ATP synthase subunit beta (atpD) in Rhizobium favelukesii

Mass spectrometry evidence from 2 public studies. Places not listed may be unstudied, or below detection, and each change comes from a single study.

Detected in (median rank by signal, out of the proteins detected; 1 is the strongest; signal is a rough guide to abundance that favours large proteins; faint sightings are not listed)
• cultured cells | rank 14 of 3300 (1 study)

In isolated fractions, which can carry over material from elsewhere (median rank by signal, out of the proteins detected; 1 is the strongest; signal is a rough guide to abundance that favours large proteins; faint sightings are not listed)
• cultured cells, membranes | rank 1 of 2800 (1 study)
• cultured cells, cytosol | rank 21 of 1800 (1 study)
• cultured cells, culture medium | rank 310 of 1000 (1 study)